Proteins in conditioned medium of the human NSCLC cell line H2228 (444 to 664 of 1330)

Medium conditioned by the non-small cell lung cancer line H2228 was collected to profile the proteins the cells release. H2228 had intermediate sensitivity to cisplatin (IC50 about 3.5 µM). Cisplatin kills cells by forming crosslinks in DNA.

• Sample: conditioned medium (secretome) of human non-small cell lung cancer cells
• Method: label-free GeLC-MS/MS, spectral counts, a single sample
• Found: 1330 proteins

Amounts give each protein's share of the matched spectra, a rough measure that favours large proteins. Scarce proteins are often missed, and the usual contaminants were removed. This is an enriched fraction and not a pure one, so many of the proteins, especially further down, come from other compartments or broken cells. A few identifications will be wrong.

| rank | gene name | accession | protein | amount (%) |
| --- | --- | --- | --- | --- |
| 444 | PRMT1 | Q99873 | Protein arginine N-methyltransferase 1 | 0.06 |
| 445 | AKR1A1 | P14550 | Aldo-keto reductase family 1 member A1 | 0.06 |
| 446 | PCMT1 | P22061 | Protein-L-isoaspartate(D-aspartate) O-methyltransferase | 0.06 |
| 447 | CSRP1 | P21291 | Cysteine and glycine-rich protein 1 | 0.06 |
| 448 | FKBP3 | Q00688 | Peptidyl-prolyl cis-trans isomerase FKBP3 | 0.06 |
| 449 | HTRA1 | Q92743 | Serine protease HTRA1 | 0.06 |
| 450 | GLOD4 | Q9HC38 | Glyoxalase domain-containing protein 4 | 0.06 |
| 451 | UCHL1 | P09936 | Ubiquitin carboxyl-terminal hydrolase isozyme L1 | 0.056 |
| 452 | TFRC | P02786 | Transferrin receptor protein 1 | 0.056 |
| 453 | ITGA3 | P26006 | Integrin alpha-3 | 0.056 |
| 454 | LFNG | Q8NES3 | Beta-1,3-N-acetylglucosaminyltransferase lunatic fringe | 0.056 |
| 455 | HNRNPH3 | P31942 | Heterogeneous nuclear ribonucleoprotein H3 | 0.056 |
| 456 | PTPA | Q15257 | Serine/threonine-protein phosphatase 2A activator | 0.056 |
| 457 | GNS | P15586 | N-acetylglucosamine-6-sulfatase | 0.056 |
| 458 | BPNT1 | O95861 | 3'(2'),5'-bisphosphate nucleotidase 1 | 0.056 |
| 459 | PTPRF | P10586 | Receptor-type tyrosine-protein phosphatase F | 0.056 |
| 460 | ADH5 | P11766 | Alcohol dehydrogenase class-3 | 0.056 |
| 461 | COPB1 | P53618 | Coatomer subunit beta | 0.056 |
| 462 | NRP2 | O60462 | Neuropilin-2 | 0.056 |
| 463 | KLK10 | O43240 | Kallikrein-10 | 0.056 |
| 464 | DNAJB11 | Q9UBS4 | DnaJ homolog subfamily B member 11 | 0.056 |
| 465 | PSMD5 | Q16401 | 26S proteasome non-ATPase regulatory subunit 5 | 0.056 |
| 466 | MACF1 | Q9UPN3 | Microtubule-actin cross-linking factor 1, isoforms 1/2/3/4/5 | 0.056 |
| 467 | MDH2 | P40926 | Malate dehydrogenase, mitochondrial | 0.056 |
| 468 | ERH | P84090 | Enhancer of rudimentary homolog | 0.056 |
| 469 | ILF2 | Q12905 | Interleukin enhancer-binding factor 2 | 0.056 |
| 470 | LACTB2 | Q53H82 | Endoribonuclease LACTB2 | 0.056 |
| 471 | MCM6 | Q14566 | DNA replication licensing factor MCM6 | 0.056 |
| 472 | GBA1 | P04062 | Lysosomal acid glucosylceramidase | 0.056 |
| 473 | SEPTIN7 | Q16181 | Septin-7 | 0.056 |
| 474 | ELAVL1 | Q15717 | ELAV-like protein 1 | 0.056 |
| 475 | GRB2 | P62993 | Growth factor receptor-bound protein 2 | 0.056 |
| 476 | IGFBP2 | P18065 | Insulin-like growth factor-binding protein 2 | 0.056 |
| 477 | ACTR2 | P61160 | Actin-related protein 2 | 0.056 |
| 478 | FH | P07954 | Fumarate hydratase, mitochondrial | 0.056 |
| 479 | PCBP1 | Q15365 | Poly(rC)-binding protein 1 | 0.056 |
| 480 | YWHAB | P31946 | 14-3-3 protein beta/alpha | 0.056 |
| 481 | EIF3I | Q13347 | Eukaryotic translation initiation factor 3 subunit I | 0.056 |
| 482 | MMP7 | P09237 | Matrilysin | 0.056 |
| 483 | EIF3G | O75821 | Eukaryotic translation initiation factor 3 subunit G | 0.056 |
| 484 | PGLS | O95336 | 6-phosphogluconolactonase | 0.056 |
| 485 | TNPO1 | Q92973 | Transportin-1 | 0.052 |
| 486 | CAPZA1 | P52907 | F-actin-capping protein subunit alpha-1 | 0.052 |
| 487 | FUBP1 | Q96AE4 | Far upstream element-binding protein 1 | 0.052 |
| 488 | PAM | P19021 | Peptidyl-glycine alpha-amidating monooxygenase | 0.052 |
| 489 | B4GALT1 | P15291 | Beta-1,4-galactosyltransferase 1 | 0.052 |
| 490 | PSME2 | Q9UL46 | Proteasome activator complex subunit 2 | 0.052 |
| 491 | S100A16 | Q96FQ6 | Protein S100-A16 | 0.052 |
| 492 | S100A10 | P60903 | Protein S100-A10 | 0.052 |
| 493 | TUBB2A | Q13885 | Tubulin beta-2A chain | 0.052 |
| 494 | CPA4 | Q9UI42 | Carboxypeptidase A4 | 0.052 |
| 495 | CMPK1 | P30085 | UMP-CMP kinase | 0.052 |
| 496 | CNN3 | Q15417 | Calponin-3 | 0.052 |
| 497 | PDIA6 | Q15084 | Protein disulfide-isomerase A6 | 0.052 |
| 498 | KHSRP | Q92945 | Far upstream element-binding protein 2 | 0.052 |
| 499 | PPP2CA | P67775 | Serine/threonine-protein phosphatase 2A catalytic subunit alpha isoform | 0.052 |
| 500 | PSMA2 | P25787 | Proteasome subunit alpha type-2 | 0.052 |
| 501 | RBBP7 | Q16576 | Histone-binding protein RBBP7 | 0.052 |
| 502 | PTMA | P06454 | Prothymosin alpha | 0.052 |
| 503 | UBE2K | P61086 | Ubiquitin-conjugating enzyme E2 K | 0.052 |
| 504 | SDC4 | P31431 | Syndecan-4 | 0.052 |
| 505 | GSS | P48637 | Glutathione synthetase | 0.052 |
| 506 | PSME3 | P61289 | Proteasome activator complex subunit 3 | 0.052 |
| 507 | NUDT21 | O43809 | Cleavage and polyadenylation specificity factor subunit 5 | 0.052 |
| 508 | GLO1 | Q04760 | Lactoylglutathione lyase | 0.052 |
| 509 | TPM2 | P07951 | Tropomyosin beta chain | 0.052 |
| 510 | PRKCSH | P14314 | Glucosidase 2 subunit beta | 0.052 |
| 511 | CDC37 | Q16543 | Hsp90 co-chaperone Cdc37 | 0.052 |
| 512 | CHORDC1 | Q9UHD1 | Cysteine and histidine-rich domain-containing protein 1 | 0.052 |
| 513 | ERP29 | P30040 | Endoplasmic reticulum resident protein 29 | 0.052 |
| 514 | DBI | P07108 | Acyl-CoA-binding protein | 0.048 |
| 515 | SUB1 | P53999 | Activated RNA polymerase II transcriptional coactivator p15 | 0.048 |
| 516 | ANXA5 | P08758 | Annexin A5 | 0.048 |
| 517 | EIF5 | P55010 | Eukaryotic translation initiation factor 5 | 0.048 |
| 518 | EDF1 | O60869 | Endothelial differentiation-related factor 1 | 0.048 |
| 519 | TBCA | O75347 | Tubulin-specific chaperone A | 0.048 |
| 520 | YKT6 | O15498 | Synaptobrevin homolog YKT6 | 0.048 |
| 521 | ANXA4 | P09525 | Annexin A4 | 0.048 |
| 522 | MAGOHB | Q96A72 | Protein mago nashi homolog 2 | 0.048 |
| 523 | LMNB2 | Q03252 | Lamin-B2 | 0.048 |
| 524 | ARPC3 | O15145 | Actin-related protein 2/3 complex subunit 3 | 0.048 |
| 525 | CAPN2 | P17655 | Calpain-2 catalytic subunit | 0.048 |
| 526 | NAP1L1 | P55209 | Nucleosome assembly protein 1-like 1 | 0.048 |
| 527 | SDCBP | O00560 | Syntenin-1 | 0.048 |
| 528 | PAK2 | Q13177 | Serine/threonine-protein kinase PAK 2 | 0.048 |
| 529 | VSTM2L | Q96N03 | V-set and transmembrane domain-containing protein 2-like protein | 0.048 |
| 530 | CDH1 | P12830 | Cadherin-1 | 0.048 |
| 531 | ATP1A1 | P05023 | Sodium/potassium-transporting ATPase subunit alpha-1 | 0.048 |
| 532 | PCBP2 | Q15366 | Poly(rC)-binding protein 2 | 0.048 |
| 533 | AHSA1 | O95433 | Activator of 90 kDa heat shock protein ATPase homolog 1 | 0.048 |
| 534 | NARS1 | O43776 | Asparagine--tRNA ligase, cytoplasmic | 0.048 |
| 535 | MCM2 | P49736 | DNA replication licensing factor MCM2 | 0.048 |
| 536 | EIF3L | Q9Y262 | Eukaryotic translation initiation factor 3 subunit L | 0.048 |
| 537 | USP14 | P54578 | Ubiquitin carboxyl-terminal hydrolase 14 | 0.048 |
| 538 | ARPC1B | O15143 | Actin-related protein 2/3 complex subunit 1B | 0.048 |
| 539 | S100A2 | P29034 | Protein S100-A2 | 0.048 |
| 540 | KISS1 | Q15726 | Metastasis-suppressor KiSS-1 | 0.048 |
| 541 | NNMT | P40261 | Nicotinamide N-methyltransferase | 0.048 |
| 542 | PRCP | P42785 | Lysosomal Pro-X carboxypeptidase | 0.048 |
| 543 | PSMC5 | P62195 | 26S proteasome regulatory subunit 8 | 0.048 |
| 544 | APOE | P02649 | Apolipoprotein E | 0.048 |
| 545 | DPP3 | Q9NY33 | Dipeptidyl peptidase 3 | 0.048 |
| 546 | THOP1 | P52888 | Thimet oligopeptidase | 0.048 |
| 547 | S100A9 | P06702 | Protein S100-A9 | 0.048 |
| 548 | CAPRIN1 | Q14444 | Caprin-1 | 0.048 |
| 549 | AKR1C2 | P52895 | Aldo-keto reductase family 1 member C2 | 0.048 |
| 550 | SNX3 | O60493 | Sorting nexin-3 | 0.048 |
| 551 | COPG1 | Q9Y678 | Coatomer subunit gamma-1 | 0.048 |
| 552 | MYL12A | P19105 | Myosin regulatory light chain 12A | 0.044 |
| 553 | MYL6 | P60660 | Myosin light polypeptide 6 | 0.044 |
| 554 | RPS21 | P63220 | Small ribosomal subunit protein eS21 | 0.044 |
| 555 | EXT2 | Q93063 | Exostosin-2 | 0.044 |
| 556 | TWF1 | Q12792 | Twinfilin-1 | 0.044 |
| 557 | KYNU | Q16719 | Kynureninase | 0.044 |
| 558 | ELOC | Q15369 | Elongin-C | 0.044 |
| 559 | SMS | P52788 | Spermine synthase | 0.044 |
| 560 | MANF | P55145 | Mesencephalic astrocyte-derived neurotrophic factor | 0.044 |
| 561 | PFDN2 | Q9UHV9 | Prefoldin subunit 2 | 0.044 |
| 562 | DTYMK | P23919 | Thymidylate kinase | 0.044 |
| 563 | ADAM10 | O14672 | Disintegrin and metalloproteinase domain-containing protein 10 | 0.044 |
| 564 | VPS29 | Q9UBQ0 | Vacuolar protein sorting-associated protein 29 | 0.044 |
| 565 | PSMD6 | Q15008 | 26S proteasome non-ATPase regulatory subunit 6 | 0.044 |
| 566 | ARF1 | P84077 | ADP-ribosylation factor 1 | 0.044 |
| 567 | PSMD13 | Q9UNM6 | 26S proteasome non-ATPase regulatory subunit 13 | 0.044 |
| 568 | OLA1 | Q9NTK5 | Obg-like ATPase 1 | 0.044 |
| 569 | CBX3 | Q13185 | Chromobox protein homolog 3 | 0.044 |
| 570 | RAB11B | Q15907 | Ras-related protein Rab-11B | 0.044 |
| 571 | CMBL | Q96DG6 | Carboxymethylenebutenolidase homolog | 0.044 |
| 572 | NEU1 | Q99519 | Sialidase-1 | 0.044 |
| 573 | EEF1B2 | P24534 | Elongation factor 1-beta | 0.044 |
| 574 | RHOA | P61586 | Transforming protein RhoA | 0.044 |
| 575 | ITGB1 | P05556 | Integrin beta-1 | 0.044 |
| 576 | SCRN1 | Q12765 | Secernin-1 | 0.044 |
| 577 | ADSS2 | P30520 | Adenylosuccinate synthetase isozyme 2 | 0.044 |
| 578 | RUVBL1 | Q9Y265 | RuvB-like 1 | 0.044 |
| 579 | CAD | P27708 | Multifunctional protein CAD | 0.044 |
| 580 | COPB2 | P35606 | Coatomer subunit beta' | 0.044 |
| 581 | CD9 | P21926 | CD9 antigen | 0.044 |
| 582 | RPL12 | P30050 | Large ribosomal subunit protein uL11 | 0.044 |
| 583 | PPME1 | Q9Y570 | Protein phosphatase methylesterase 1 | 0.044 |
| 584 | NONO | Q15233 | Non-POU domain-containing octamer-binding protein | 0.044 |
| 585 | RCC2 | Q9P258 | Protein RCC2 | 0.044 |
| 586 | IL18 | Q14116 | Interleukin-18 | 0.044 |
| 587 | SNRPA | P09012 | U1 small nuclear ribonucleoprotein A | 0.044 |
| 588 | PRDX2 | P32119 | Peroxiredoxin-2 | 0.044 |
| 589 | IPO9 | Q96P70 | Importin-9 | 0.044 |
| 590 | HLA-C | P10321 | HLA class I histocompatibility antigen, C alpha chain | 0.044 |
| 591 | GALNT10 | Q86SR1 | Polypeptide N-acetylgalactosaminyltransferase 10 | 0.044 |
| 592 | GLRX3 | O76003 | Glutaredoxin-3 | 0.044 |
| 593 | FAM3C | Q92520 | Protein FAM3C | 0.044 |
| 594 | SEMA5A | Q13591 | Semaphorin-5A | 0.044 |
| 595 | PTX3 | P26022 | Pentraxin-related protein PTX3 | 0.044 |
| 596 | ST13 | P50502 | Hsc70-interacting protein | 0.044 |
| 597 | TMOD3 | Q9NYL9 | Tropomodulin-3 | 0.044 |
| 598 | PTPRK | Q15262 | Receptor-type tyrosine-protein phosphatase kappa | 0.044 |
| 599 | RPS16 | P62249 | Small ribosomal subunit protein uS9 | 0.044 |
| 600 | LRRC59 | Q96AG4 | Leucine-rich repeat-containing protein 59 | 0.04 |
| 601 | ABHD14B | Q96IU4 | Putative protein-lysine deacylase ABHD14B | 0.04 |
| 602 | FAT2 | Q9NYQ8 | Protocadherin Fat 2 | 0.04 |
| 603 | DDT | P30046 | D-dopachrome decarboxylase | 0.04 |
| 604 | GOT2 | P00505 | Aspartate aminotransferase, mitochondrial | 0.04 |
| 605 | DST | Q03001 | Dystonin | 0.04 |
| 606 | PSMD7 | P51665 | 26S proteasome non-ATPase regulatory subunit 7 | 0.04 |
| 607 | RPS18 | P62269 | Small ribosomal subunit protein uS13 | 0.04 |
| 608 | MAP4 | P27816 | Microtubule-associated protein 4 | 0.04 |
| 609 | TWSG1 | Q9GZX9 | Twisted gastrulation protein homolog 1 | 0.04 |
| 610 | SND1 | Q7KZF4 | Staphylococcal nuclease domain-containing protein 1 | 0.04 |
| 611 | SRSF1 | Q07955 | Serine/arginine-rich splicing factor 1 | 0.04 |
| 612 | HMGB3 | O15347 | High mobility group protein B3 | 0.04 |
| 613 | ATRN | O75882 | Attractin | 0.04 |
| 614 | MTHFD1 | P11586 | C-1-tetrahydrofolate synthase, cytoplasmic | 0.04 |
| 615 | S100A8 | P05109 | Protein S100-A8 | 0.04 |
| 616 | INHBA | P08476 | Inhibin beta A chain | 0.04 |
| 617 | NEDD8 | Q15843 | Ubiquitin-like protein NEDD8 | 0.04 |
| 618 | GARS1 | P41250 | Glycine--tRNA ligase | 0.04 |
| 619 | TBCB | Q99426 | Tubulin-folding cofactor B | 0.04 |
| 620 | SEMA7A | O75326 | Semaphorin-7A | 0.04 |
| 621 | CSTB | P04080 | Cystatin-B | 0.04 |
| 622 | DDAH1 | O94760 | N(G),N(G)-dimethylarginine dimethylaminohydrolase 1 | 0.04 |
| 623 | ADAM9 | Q13443 | Disintegrin and metalloproteinase domain-containing protein 9 | 0.04 |
| 624 | EIF3M | Q7L2H7 | Eukaryotic translation initiation factor 3 subunit M | 0.04 |
| 625 | MMRN1 | Q13201 | Multimerin-1 | 0.04 |
| 626 | CRABP2 | P29373 | Cellular retinoic acid-binding protein 2 | 0.04 |
| 627 | NAXE | Q8NCW5 | NAD(P)H-hydrate epimerase | 0.04 |
| 628 | EIF3E | P60228 | Eukaryotic translation initiation factor 3 subunit E | 0.04 |
| 629 | NANS | Q9NR45 | N-acetylneuraminate-9-phosphate synthase | 0.04 |
| 630 | CTSS | P25774 | Cathepsin S | 0.04 |
| 631 | VPS35 | Q96QK1 | Vacuolar protein sorting-associated protein 35 | 0.04 |
| 632 | CHID1 | Q9BWS9 | Chitinase domain-containing protein 1 | 0.04 |
| 633 | CTSH | P09668 | Pro-cathepsin H | 0.04 |
| 634 | PRPF19 | Q9UMS4 | Pre-mRNA-processing factor 19 | 0.04 |
| 635 | CYFIP1 | Q7L576 | Cytoplasmic FMR1-interacting protein 1 | 0.04 |
| 636 | CPPED1 | Q9BRF8 | Serine/threonine-protein phosphatase CPPED1 | 0.04 |
| 637 | SEPTIN11 | Q9NVA2 | Septin-11 | 0.04 |
| 638 | PSMB7 | Q99436 | Proteasome subunit beta type-7 | 0.04 |
| 639 | COL18A1 | P39060 | Collagen alpha-1(XVIII) chain | 0.04 |
| 640 | RCN1 | Q15293 | Reticulocalbin-1 | 0.04 |
| 641 | ADK | P55263 | Adenosine kinase | 0.04 |
| 642 | COPS4 | Q9BT78 | COP9 signalosome complex subunit 4 | 0.04 |
| 643 | HSPE1 | P61604 | 10 kDa heat shock protein, mitochondrial | 0.04 |
| 644 | SARNP | P82979 | SAP domain-containing ribonucleoprotein | 0.04 |
| 645 | ARHGAP1 | Q07960 | Rho GTPase-activating protein 1 | 0.04 |
| 646 | FUCA2 | Q9BTY2 | Plasma alpha-L-fucosidase | 0.04 |
| 647 | GCLM | P48507 | Glutamate--cysteine ligase regulatory subunit | 0.04 |
| 648 | EIF6 | P56537 | Eukaryotic translation initiation factor 6 | 0.04 |
| 649 | SLC3A2 | P08195 | Amino acid transporter heavy chain SLC3A2 | 0.04 |
| 650 | PDLIM1 | O00151 | PDZ and LIM domain protein 1 | 0.04 |
| 651 | RPRD1B | Q9NQG5 | Regulation of nuclear pre-mRNA domain-containing protein 1B | 0.04 |
| 652 | PSMC3 | P17980 | 26S proteasome regulatory subunit 6A | 0.04 |
| 653 | AP1M1 | Q9BXS5 | AP-1 complex subunit mu-1 | 0.04 |
| 654 | PSMC6 | P62333 | 26S proteasome regulatory subunit 10B | 0.04 |
| 655 | PSMD9 | O00233 | 26S proteasome non-ATPase regulatory subunit 9 | 0.036 |
| 656 | AGR2 | O95994 | Anterior gradient protein 2 homolog | 0.036 |
| 657 | CD59 | P13987 | CD59 glycoprotein | 0.036 |
| 658 | CSF1 | P09603 | Macrophage colony-stimulating factor 1 | 0.036 |
| 659 | PAFAH1B2 | P68402 | Platelet-activating factor acetylhydrolase IB subunit alpha2 | 0.036 |
| 660 | HNRNPDL | O14979 | Heterogeneous nuclear ribonucleoprotein D-like | 0.036 |
| 661 | BSG | P35613 | Basigin | 0.036 |
| 662 | RAC1 | P63000 | Ras-related C3 botulinum toxin substrate 1 | 0.036 |
| 663 | EPDR1 | Q9UM22 | Mammalian ependymin-related protein 1 | 0.036 |
| 664 | RPLP2 | P05387 | Large ribosomal subunit protein P2 | 0.036 |